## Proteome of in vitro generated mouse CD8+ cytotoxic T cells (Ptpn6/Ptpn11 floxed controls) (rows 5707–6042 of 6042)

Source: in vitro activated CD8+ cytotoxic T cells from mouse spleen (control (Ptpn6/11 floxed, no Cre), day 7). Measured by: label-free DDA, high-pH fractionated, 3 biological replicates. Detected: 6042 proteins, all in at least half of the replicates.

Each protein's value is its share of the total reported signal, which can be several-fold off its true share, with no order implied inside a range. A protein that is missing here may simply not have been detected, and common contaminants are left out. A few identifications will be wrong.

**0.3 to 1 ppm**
Gene	Protein id
Aamdc	Q8R0P4
Abcb9	Q9JJ59
Abl2	Q4JIM5
Abtb2	Q7TQI7
Acd	Q5EE38
Acp3	Q8CE08
Acss1	Q99NB1
Actr6	Q9D864
Adnp2	Q8CHC8
Agl	F8VPN4
Agtpbp1	Q641K1
Alg14	Q9D081
Ankrd11	E9Q4F7
Ankrd49	Q8VE42
Ap1s3	Q7TN05
Ap4m1	Q9JKC7
Ap5z1	Q3U829
Aplf	Q9D842
Appbp2	Q9DAX9
Arfgef3	Q3UGY8
Arhgap10	Q6Y5D8
Arhgap31	A6X8Z5
Arhgef18	Q6P9R4
Arl5a	Q80ZU0
Ascc1	Q9D8Z1
Aspm	Q8CJ27
Atg4a	Q8C9S8
Atp11c	Q9QZW0
Atxn2	O70305
Bap1	Q99PU7
Bbx	Q8VBW5
Bcl3	Q9Z2F6
Bltp2	Q5SYL3
Bnip2	O54940
Brca2	P97929
Bscl2	Q9Z2E9
Btd	Q8CIF4
Caap1	Q8VDY9
Cab39l	Q9DB16
Camlg	P49070
Cant1	Q8VCF1
Card6	E9PWH2
Cbx8	Q9QXV1
Ccdc117	Q6PB51
Ccdc92	Q8VDN4
Cchcr1	Q8K2I2
Ccne1	Q61457
Ccr2	P51683
Cdc25c	P48967
Cdk10	Q3UMM4
Cdkn2c	Q60772
Cemip2	Q5FWI3
Cep120	Q7TSG1
Cep83	Q9D5R3
Cercam	A3KGW5
Cfap418	Q3UJP5
Cln3	Q61124
Cnnm3	Q32NY4
Cntrob	Q8CB62
Coa6	Q8BGD8
Coa8	Q9CQW7
Cox11	Q6P8I6
Crls1	Q80ZM8
Csnk1g3	Q8C4X2
Ctdsp1	P58466
Ctla4	P09793
Ctso	Q8BM88
Cyhr1	Q9QXA1
Cyth2	P63034
Dennd6a	Q8BH65
Depdc1b	Q8BH88
Desi2	Q9D291
Dffb	O54788
Dgat1	Q9Z2A7
Dgkd	E9PUQ8
Dguok	Q9QX60
Dhrsx	Q8VBZ0
Dnmt3b	O88509
Donson	Q9QXP4
Dop1b	Q3UHQ6
Dpagt1	P42867
Dpp7	Q9ET22
Eapp	Q5BU09
Ece1	Q4PZA2
Edrf1	Q6GQV7
Eif2ak4	Q9QZ05
Epc1	Q8C9X6
Ezh1	P70351
Faap100	A2ACJ2
Fancg	Q9EQR6
Faslg	P41047
Fastkd5	Q7TMV3
Fbxo30	Q8BJL1
Fchsd2	Q3USJ8
Ferry3	Q91YN0
Fibp	Q9JI19
Fig4	Q91WF7
Fmn1	Q05860
Fn3krp	Q8K274
Foxp4	Q9DBY0
Fzr1	Q9R1K5
Gba2	Q69ZF3
Glt8d1	Q6NSU3
Gpc1	Q9QZF2
Gpr107	Q8BUV8
Gramd1a	Q8VEF1
Gskip	Q8BGR8
Gtpbp2	Q3UJK4
Gzmf	P08883
Haspin	Q9Z0R0
Heatr5a	Q5PRF0
Hid1	Q8R1F6
Hmg20b	Q9Z104
Hps5	P59438
Hpse	Q6YGZ1
Ice1	E9Q286
Ifi203	O35368
Ift25	Q9D6H2
Il17ra	Q60943
Il27ra	O70394
Il7r	P16872
Ing2	Q9ESK4
Itfg1	Q99KW9
Itpkb	B2RXC2
Jun	P05627
Kat6a	Q8BZ21
Kctd9	Q80UN1
Kdm1b	Q8CIG3
Kdm2b	Q6P1G2
Kiaa1671	Q8BRV5
Kif18a	Q91WD7
Kif18b	Q6PFD6
Klc3	Q91W40
Kmt2c	Q8BRH4
Lman2l	P59481
Lpgat1	Q91YX5
Lrif1	Q8CDD9
Lrrc8d	Q8BGR2
Lsm10	Q8QZX5
Maf1	Q9D0U6
Map2k6	P70236
Map3k5	O35099
Mapk7	Q9WVS8
Mastl	Q8C0P0
Mcph1	Q7TT79
Mettl15	Q9DCL4
Micall1	Q8BGT6
Mindy2	Q6PDI6
Mknk1	O08605
Mlxip	Q2VPU4
Mnt	O08789
Mocs2	Q9Z223
Mon1b	Q8BMQ8
Mospd2	Q9CWP6
Mpv17l2	Q8VIK2
Mrtfb	P59759
Msl1	Q6PDM1
Msl3	Q9WVG9
Mtg2	A2AFK4
Mus81	Q91ZJ0
Nadk2	Q8C5H8
Ncf1	Q09014
Nfat5	Q9WV30
Nkapd1	D3YWF5
Nme4	Q9WV84
Nmnat1	Q9EPA7
Nr2c2ap	Q3TV70
Nrbf2	Q8VCQ3
Nsun4	Q9CZ57
Ofd1	Q80Z25
Oip5	A2AQ14
Pacs2	Q3V3Q7
Palm	Q9Z0P4
Pan2	Q8BGF7
Pars2	Q8CFI5
Pbx2	O35984
Pcgf6	Q99NA9
Pdcd1	Q02242
Pde7a	P70453
Pdf	S4R2K0
Pdpr	Q7TSQ8
Peli1	Q8C669
Phc2	Q9QWH1
Phlda3	Q9WV95
Phykpl	Q8R1K4
Pklr	P53657
Pkmyt1	Q9ESG9
Plxdc2	Q9DC11
Pnpla6	Q3TRM4
Polh	Q9JJN0
Ppp1r16b	Q8VHQ3
Ppp1r35	Q9D8C8
Prkd3	Q8K1Y2
Prkra	Q9WTX2
Prr14	Q7TPN9
Ptdss1	Q99LH2
Q8C708	Q8C708
Q91WD4	Q91WD4
Q9CYI0	Q9CYI0
Q9D2X8	Q9D2X8
Qsox1	Q8BND5
Rab24	P35290
Ralgapa1	Q6GYP7
Rbm15b	Q6PHZ5
Rbm47	Q91WT8
Rcbtb1	Q6NXM2
Rce1	P57791
Rdh14	Q9ERI6
Recql4	Q75NR7
Relt	Q8BX43
Repin1	Q5U4E2
Ric1	Q69ZJ7
Rimoc1	Q8BR90
Rnf138	Q9CQE0
Rnf149	Q3U2C5
Rnf169	E9Q7F2
Rprd1a	Q8VDS4
Rpusd3	Q14AI6
Rreb1	Q3UH06
Rtel1	Q0VGM9
Scap	Q6GQT6
Sccpdh	Q8R127
Secisbp2l	Q6A098
Sfxn2	Q925N2
Sh3pxd2a	O89032
Sinhcaf	Q8C8M1
Slc12a2	P55012
Slc12a7	Q9WVL3
Slc19a2	Q9EQN9
Slc35d2	Q762D5
Slc35f2	Q7TML3
Slc39a4	Q78IQ7
Slc43a2	Q8CGA3
Slc4a2	P13808
Smad9	Q9JIW5
Smim8	Q9CQQ0
Smug1	Q6P5C5
Sos1	Q62245
Spata2	Q8K004
Spg11	Q3UHA3
Spint2	Q9WU03
Srd5a3	Q9WUP4
Srek1ip1	Q4V9W2
Stk16	O88697
Stk38l	Q7TSE6
Sult2b1	O35400
Supt7l	Q9CZV5
Svbp	Q99LQ4
Tada2b	D3YW26
Taf11	Q99JX1
Taf1c	Q6PDZ2
Tasor2	Q5DTT3
Tesc	Q9JKL5
Tet3	Q8BG87
Tfpt	Q3U1J1
Tgfbi	P82198
Thap4	Q6P3Z3
Ticrr	Q8BQ33
Tinf2	Q9QXG9
Tipin	Q91WA1
Tjap1	Q9DCD5
Tmem168	Q91VX9
Tmem175	Q9CXY1
Tmem259	Q8CIV2
Tmem50b	Q9D1X9
Tnrc6c	Q3UHC0
Tomm40l	Q9CZR3
Top3a	O70157
Tor3a	Q9ER38
Tp53	P02340
Tp53bp2	Q8CG79
Traip	Q8VIG6
Trappc9	Q3U0M1
Trim11	Q99PQ2
Trim36	Q80WG7
Trim59	Q922Y2
Trit1	Q80UN9
Trpm7	Q923J1
Tsc1	Q9EP53
Tstd2	Q3U269
Tysnd1	Q9DBA6
Tyw3	Q8BSA9
Ulk3	Q3U3Q1
Unkl	Q5FWH2
Usb1	Q91W78
Utp14b	Q6EJB6
Vps13b	Q80TY5
Vps8	Q0P5W1
Wdfy3	Q6VNB8
Wdr47	Q8CGF6
Wdr7	Q920I9
Wee1	P47810
Wrap53	Q8VC51
Xiap	Q60989
Xpnpep3	B7ZMP1
Xylt2	Q9EPL0
Zbtb1	Q91VL9
Zbtb21	G3X9A3
Zfp292	Q9Z2U2
Zfp809	G3X9G7
Zfp91	Q62511
Znf280d	Q68FE8
Znf608	Q56A10
Znf609	Q8BZ47
Znf668	Q8K2R5
Znf865	Q3U3I9

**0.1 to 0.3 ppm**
Gene	Protein id
Als2cl	Q60I26
Ano8	Q6PB70
Atp8b2	P98199
Chac2	Q9CQG1
Csad	Q9DBE0
Fignl1	Q8BPY9
Gatad1	Q920S3
Gzf1	Q4VBD9
Hint3	Q9CPS6
Ing4	Q8C0D7
Klhdc10	Q6PAR0
Klhl30	Q8C3F7
Map7	O88735
Mns1	Q61884
Nubpl	Q9CWD8
Pcgf5	Q3UK78
Pdik1l/Stk35	Q8QZR7
Pigw	Q8C398
Prdm2	A2A7B5
Rab27b	Q99P58
Serhl	Q9EPB5
Specc1l	Q2KN98
Tle4	Q62441
Trmo	Q562D6
Ubn1	Q4G0F8
Usp11	Q99K46
Zbtb17	Q60821
Znf574	Q8BY46

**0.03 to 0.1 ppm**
Gene	Accession
Bfar	Q8R079
Tor4a	Q8BH02